== Cytochrome c oxidase subunit 7A2, mitochondrial (COX7A2) in Homo sapiens [P14406] (entries 1 to 229 of 919) ==

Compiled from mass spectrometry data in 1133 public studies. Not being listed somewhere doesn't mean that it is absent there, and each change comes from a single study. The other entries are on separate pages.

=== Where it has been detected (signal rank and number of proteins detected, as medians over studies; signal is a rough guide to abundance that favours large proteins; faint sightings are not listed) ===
- cultured adipocytes [no. 9 of 6000 (1 study)]
- jejunal enterocytes [no. 14 of 6200 (1 study)]
- jejunal mucosa [no. 29 of 6400 (1 study)]
- sensorimotor cortex [no. 75 of 3200 (1 study)]
- amniotic fluid cells [no. 72 of 2700 (1 study)]
- bile duct [no. 100 of 4600 (1 study)]
- jejunal enteroids [no. 140 of 6700 (1 study)]
- middle temporal gyrus [no. 100 of 3200 (1 study)]
- right atrial appendage [no. 120 of 3900 (1 study)]
- temporal lobe [no. 120 of 3800 (1 study)]
- occipital artery [no. 130 of 4200 (1 study)]
- temporal artery [no. 140 of 4200 (1 study)]
- duodenum [no. 78 of 1300 (2 studies, 57 to 98)]
- occipital cortex [no. 130 of 3800 (1 study)]
- colon goblet cells [no. 190 of 6800 (1 study)]
- KM12 cells [no. 230 of 6700 (1 study)]
- peripheral blood mononuclear cells [no. 220 of 6300 (3 studies, 160 to 2900)]
- cardiac organoids [no. 220 of 5200 (2 studies, 210 to 230)]
- left ventricle [no. 230 of 5000 (5 studies, 120 to 840)]
- amygdala [no. 130 of 1700 (1 study)]
- chronic lymphocytic leukemia cells [no. 220 of 3800 (3 studies, 74 to 1500)]
- HEK293 Flp-In cells [no. 340 of 8400 (1 study)]
- skin organoid epidermis [no. 320 of 7100 (1 study)]
- myocardium [no. 200 of 2800 (1 study)]
- left ventricle myocardium [no. 200 of 2700 (3 studies, 54 to 220)]
- right ventricle myocardium [no. 200 of 2600 (1 study)]
- differentiated neural progenitor cells [no. 310 of 5900 (1 study)]
- transplanted colon organoids [no. 280 of 4700 (1 study)]
- leukemic stem/progenitor cells [no. 360 of 7800 (1 study)]
- mobilized peripheral blood CD34+ cells [no. 370 of 8300 (1 study)]
- soleus muscle [no. 310 of 5800 (1 study)]
- interventricular septum [no. 300 of 5400 (1 study)]
- temporal cortex [no. 290 of 4800 (2 studies, 190 to 390)]
- patient-derived tumoroids [no. 340 of 6600 (1 study)]
- cardiac microtissue [no. 250 of 3300 (1 study)]
- HepaRG cells [no. 200 of 2200 (3 studies, 140 to 620)]
- MOLM-13 cells [no. 340 of 5800 (3 studies, 310 to 1500)]
- heart left ventricle [no. 240 of 3100 (5 studies, 100 to 2600)]
- AMO-1 cells [no. 320 of 5300 (1 study)]
- heart [no. 220 of 2400 (6 studies, 140 to 910)]
- iPSC-derived neurons [no. 370 of 6600 (5 studies, 140 to 1200)]
- SK-N-BE(2)-C cells [no. 320 of 4700 (1 study)]
- neural stem cells [no. 430 of 8400 (2 studies, 330 to 520)]
- cholangiocytes [no. 410 of 7500 (1 study)]
- HMy2.C1R cells [no. 420 of 7700 (1 study)]
- primary hepatocytes [no. 340 of 4900 (3 studies, 230 to 390)]
- T47D cells [no. 300 of 3700 (6 studies, 100 to 2800)]
- iPSC-derived dopaminergic neurons [no. 480 of 8800 (1 study)]
- lung adenocarcinoma cells [no. 440 of 7100 (2 studies, 380 to 490)]
- exocrine pancreas [no. 400 of 5800 (2 studies, 83 to 710)]
- Purkinje cells [no. 310 of 3400 (1 study)]
- pancreatic tumor epithelium [no. 300 of 3200 (1 study)]
- pluripotent stem cells [no. 400 of 5600 (1 study)]
- substantia nigra [no. 310 of 3200 (4 studies, 88 to 440)]
- frontal cortex [no. 330 of 3700 (5 studies, 130 to 1600)]
- sperm [no. 280 of 2600 (7 studies, 56 to 900)]
- MEG-01 cells [no. 470 of 7300 (2 studies, 370 to 560)]
- head and neck squamous cell carcinoma tumor [no. 540 of 9200 (1 study)]
- 2-cell embryo [no. 440 of 6100 (1 study)]
- tonsil [no. 260 of 2200 (1 study)]
- Flp-In 293 cells [no. 500 of 7700 (1 study)]
- adrenal gland [no. 460 of 6300 (3 studies, 280 to 1200)]
- colon organoids [no. 510 of 7500 (1 study)]
- ileum [no. 360 of 3500 (1 study)]
- jejunum [no. 78 of 160 (1 study)]
- anterior lens capsule [no. 450 of 5500 (1 study)]
- colon cancer cells [no. 490 of 6100 (1 study)]
- OMM2.5 cells [no. 360 of 3400 (1 study)]
- colorectal adenoma [no. 460 of 5200 (2 studies, 330 to 580)]
- iPSC-derived microglia [no. 450 of 5000 (2 studies, 430 to 460)]
- HCC1937 cells [no. 410 of 4100 (1 study)]
- colon [no. 420 of 4300 (7 studies, 160 to 1500)]
- rectal cancer [no. 410 of 4000 (1 study)]
- stem cell-derived islets [no. 450 of 4700 (1 study)]
- medulla oblongata [no. 360 of 2900 (1 study)]
- BEAS-2B cells [no. 460 of 4400 (2 studies, 440 to 480)]
- esophageal epithelium [no. 340 of 2500 (1 study)]
- KYSE-270 cells [no. 630 of 8300 (1 study)]
- AGS cells [no. 500 of 5300 (3 studies, 440 to 880)]
- brainstem [no. 440 of 4000 (1 study)]
- adipose-derived stem cells [no. 400 of 3100 (1 study)]
- NUGC-4 cells [no. 350 of 2300 (1 study)]
- bronchoalveolar lavage fluid [no. 490 of 4600 (1 study)]
- type 1 skeletal muscle fibers [no. 320 of 1900 (1 study)]
- circulating osteoprogenitor cells [no. 390 of 2900 (1 study)]
- SupT1 cells [no. 350 of 2300 (1 study)]
- mature monocyte-derived dendritic cells (Homo sapiens with human herpesvirus 1) [no. 450 of 3800 (1 study)]
- monocyte-derived mature dendritic cells (Homo sapiens with Human alphaherpesvirus 2) [no. 460 of 3900 (1 study)]
- mature monocyte-derived dendritic cells (Homo sapiens with human herpesvirus 2) [no. 470 of 3800 (1 study)]
- endothelial colony forming cells [no. 720 of 8300 (1 study)]
- HCT-15 cells [no. 610 of 5900 (2 studies, 160 to 1100)]
- HGEK-16 gingival keratinocytes (Homo sapiens with Aggregatibacter actinomycetemcomitans) [no. 460 of 3300 (1 study)]
- parietal cortex [no. 490 of 3700 (1 study)]
- liver metastasis [no. 680 of 7000 (1 study)]
- hepatocyte spheroids [no. 460 of 3200 (3 studies, 300 to 700)]
- 143B cells [no. 550 of 4500 (1 study)]
- intestinal organoid monolayers (Homo sapiens with microbial community) [no. 650 of 6300 (1 study)]
- IMR-32 cells [no. 460 of 3200 (1 study)]
- glioblastoma cells [no. 680 of 6800 (4 studies, 460 to 4500)]
- glioblastoma primary cells [no. 470 of 3200 (1 study)]
- frontal lobe [no. 460 of 3000 (1 study)]
- A375R cells [no. 630 of 5600 (1 study)]
- white blood cells [no. 390 of 2100 (2 studies, 280 to 500)]
- intestine [no. 390 of 2200 (1 study)]
- mature monocyte-derived dendritic cells [no. 520 of 3800 (1 study)]
- OV231 cells [no. 720 of 7200 (1 study)]
- hepatocytes [no. 510 of 3500 (7 studies, 200 to 660)]
- CuFi-5 cells [no. 520 of 3700 (1 study)]
- monocyte-derived mature dendritic cells [no. 540 of 3900 (1 study)]
- prostate [no. 440 of 2500 (3 studies, 410 to 920)]
- AML cells [no. 660 of 5800 (4 studies, 310 to 3000)]
- induced neurons [no. 670 of 5900 (5 studies, 390 to 3400)]
- monocyte-derived mature dendritic cells (Homo sapiens with Human alphaherpesvirus 1) [no. 550 of 3900 (1 study)]
- IMR-90 cells [no. 760 of 7500 (1 study)]
- CD4+ T cells [no. 780 of 7700 (3 studies, 350 to 780)]
- stratum corneum [no. 530 of 3500 (1 study)]
- patient-derived glioblastoma cells [no. 580 of 4100 (1 study)]
- coronary artery endothelial cells [no. 620 of 4800 (2 studies, 280 to 960)]
- H1944 cells [no. 470 of 2700 (1 study)]
- RPMI-8226 cells [no. 640 of 4900 (3 studies, 290 to 2600)]
- SK-HEP-1 cells [no. 560 of 3600 (1 study)]
- EA.hy926 cells [no. 820 of 7900 (2 studies, 620 to 1000)]
- Merkel cell carcinoma xenograft tumor (Homo sapiens with Mus musculus) [no. 960 of 11000 (1 study)]
- Huh7 cells [no. 790 of 7200 (11 studies, middle half 490 to 1500)]
- liver [no. 640 of 4700 (20 studies, middle half 340 to 1100)]
- breast [no. 720 of 5900 (3 studies, 540 to 3400)]
- cardiac endothelial cells [no. 870 of 8400 (1 study)]
- NCI-H660 cells [no. 920 of 9500 (1 study)]
- medulloblastoma [no. 830 of 7700 (2 studies, 770 to 890)]
- umbilical vein endothelial cells [no. 740 of 5900 (3 studies, 640 to 1600)]
- gingiva [no. 360 of 1400 (1 study)]
- SW1463 cells [no. 900 of 8600 (1 study)]
- endometrium [no. 610 of 4000 (1 study)]
- subcutaneous adipose tissue [no. 680 of 4800 (2 studies, 430 to 920)]
- CD4+ CAR-T cells [no. 700 of 5100 (1 study)]
- bronchial epithelial cells [no. 600 of 3700 (1 study)]
- germinal vesicle oocytes [no. 770 of 6000 (1 study)]
- peripheral blood leukemia cells [no. 750 of 5600 (3 studies, 630 to 980)]
- peripheral blood leukocytes [no. 640 of 4100 (1 study)]
- colorectal tumor [no. 640 of 4000 (5 studies, 270 to 1300)]
- cerebellum [no. 620 of 3700 (3 studies, 170 to 730)]
- medulloblastoma tumor [no. 920 of 8300 (1 study)]
- iPSC-derived midbrain dopaminergic neurons [no. 840 of 6800 (2 studies, 500 to 1200)]
- BE(2)-C cells [no. 760 of 5400 (2 studies, 580 to 940)]
- anus [no. 520 of 2600 (1 study)]
- kidney [no. 520 of 2500 (7 studies, 360 to 2000)]
- cerebral cortex [no. 770 of 5500 (5 studies, 190 to 2500)]
- MDA-MB-415 cells [no. 660 of 4000 (1 study)]
- sputum [no. 490 of 2200 (2 studies, 410 to 570)]
- brain microvascular endothelial cells [no. 730 of 4900 (5 studies, 490 to 960)]
- brain [no. 720 of 4700 (5 studies, 150 to 950)]
- urinary bladder [no. 720 of 4600 (1 study)]
- H441 cells [no. 930 of 7600 (3 studies, 320 to 1100)]
- double-positive cells [no. 820 of 5800 (1 study)]
- bone marrow [no. 670 of 3800 (2 studies, 240 to 1100)]
- HMC3 cells [no. 980 of 8100 (2 studies, 980 to 990)]
- HepG2 cells [no. 850 of 6000 (20 studies, middle half 580 to 1700)]
- MKN45 cells [no. 540 of 2400 (1 study)]
- HGEK-16 gingival keratinocytes (Homo sapiens with Aggregatibacter aphrophilus) [no. 630 of 3300 (1 study)]
- SW480 cells [no. 890 of 6500 (5 studies, 400 to 3900)]
- A431 cells [no. 980 of 7900 (3 studies, 430 to 2400)]
- OVCAR-3 cells [no. 950 of 7300 (3 studies, 400 to 1200)]
- PEO1 cells [no. 900 of 6300 (1 study)]
- brain endothelial cells [no. 1000 of 8500 (1 study)]
- HEL cells [no. 840 of 5500 (1 study)]
- lung endothelial cells [no. 1100 of 8500 (1 study)]
- left atrium [no. 840 of 5300 (1 study)]
- adipose tissue mast cells [no. 630 of 3000 (1 study)]
- thyroid [no. 520 of 2000 (2 studies, 85 to 960)]
- neurons [no. 880 of 5800 (1 study)]
- KGN cells [no. 740 of 4100 (3 studies, 570 to 1400)]
- SCC-25 cells [no. 670 of 3300 (1 study)]
- neural progenitor cells [no. 950 of 6500 (4 studies, 750 to 1300)]
- CD8+ CAR-T cells [no. 940 of 6400 (1 study)]
- iPSC-derived macrophages [no. 790 of 4500 (4 studies, 100 to 1900)]
- Panc-1 cells [no. 930 of 6200 (6 studies, 580 to 1400)]
- prostate cancer organoids [no. 990 of 7100 (1 study)]
- thyroid gland [no. 740 of 4000 (3 studies, 670 to 1200)]
- naive T cells [no. 870 of 5400 (1 study)]
- kidney endothelial cells [no. 1100 of 8500 (1 study)]
- ReN-derived astrocytes [no. 570 of 2300 (1 study)]
- liver endothelial cells [no. 1100 of 8400 (1 study)]
- pancreatic ductal adenocarcinoma xenograft (Homo sapiens with Mus musculus) [no. 630 of 2800 (1 study)]
- lung microvascular endothelial cells [no. 810 of 4600 (1 study)]
- high-grade glioma [no. 710 of 3500 (2 studies, 420 to 990)]
- colon mucosa [no. 690 of 3300 (3 studies, 470 to 730)]
- H1299 cells [no. 1000 of 7300 (3 studies, 310 to 1500)]
- HT-29 cells [no. 1100 of 7500 (5 studies, 350 to 3700)]
- bone marrow reticulocytes [no. 520 of 1700 (1 study)]
- LNCaP cells [no. 980 of 6100 (6 studies, 410 to 1400)]
- U-87 MG cells [no. 1100 of 7900 (2 studies, 820 to 1400)]
- MV4-11 cells [no. 1000 of 6300 (6 studies, 360 to 1900)]
- bone marrow leukemic blasts [no. 580 of 2200 (1 study)]
- LUHMES cells [no. 860 of 4700 (2 studies, 440 to 1300)]
- iPSC-derived cardiomyocytes [no. 720 of 3300 (7 studies, 250 to 1100)]
- granulosa cells [no. 800 of 4000 (4 studies, 400 to 2800)]
- HEK293 cells [no. 980 of 6000 (43 studies, middle half 620 to 1500)]
- SK-MEL-2 cells [no. 1000 of 6600 (1 study)]
- ascending colon [no. 610 of 2300 (1 study)]
- air-liquid interface bronchial epithelial cultures (Homo sapiens with Rhinovirus C) [no. 560 of 1900 (1 study)]
- SU.86.86 cells [no. 1100 of 7900 (1 study)]
- RCC4 cells [no. 1000 of 6300 (1 study)]
- AsPC-1 cells [no. 870 of 4600 (2 studies, 840 to 910)]
- cultured cancer cells [no. 1200 of 8300 (1 study)]
- organotypic epidermis [no. 1100 of 6700 (1 study)]
- iPSC-derived cardiac cells [no. 1100 of 6800 (1 study)]
- peripheral blood AML blasts [no. 980 of 5500 (1 study)]
- memory T cells [no. 990 of 5500 (1 study)]
- tumor-associated macrophages [no. 910 of 4700 (2 studies, 750 to 1100)]
- HaCaT cells [no. 840 of 3900 (7 studies, 220 to 3000)]
- NCI-H292 cells [no. 600 of 2000 (1 study)]
- Huh7 xenograft tumor (Homo sapiens with Mus musculus) [no. 890 of 4400 (1 study)]
- NCI-H23 cells [no. 1000 of 5400 (2 studies, 730 to 1300)]
- HEK293A cells [no. 890 of 4400 (1 study)]
- HL-60 cells [no. 920 of 4600 (6 studies, 230 to 2300)]
- prostate cancer cells [no. 1100 of 7100 (3 studies, 81 to 1700)]
- conventional CD4+ T cells [no. 740 of 3000 (1 study)]
- motor cortex [no. 750 of 3000 (1 study)]
- HSC-6 cells [no. 780 of 3200 (1 study)]
- WM239A cells [no. 1200 of 7200 (1 study)]
- ovarian tumor [no. 1200 of 7300 (3 studies, 580 to 2300)]
- olfactory bulb [no. 800 of 3300 (1 study)]
- fibroblasts [no. 950 of 4700 (4 studies, 430 to 1100)]
- DLD-1 cells [no. 1100 of 6600 (5 studies, 810 to 2400)]
- A549 cells [no. 1100 of 6400 (22 studies, middle half 720 to 2500)]
- liver sinusoidal endothelial cells [no. 1200 of 6800 (1 study)]
- iPSC-derived cardiomyocyte differentiation culture [no. 930 of 4400 (1 study)]
- HGEK-16 gingival keratinocytes [no. 780 of 3100 (1 study)]
- kidney cortex [no. 960 of 4600 (2 studies, 260 to 1700)]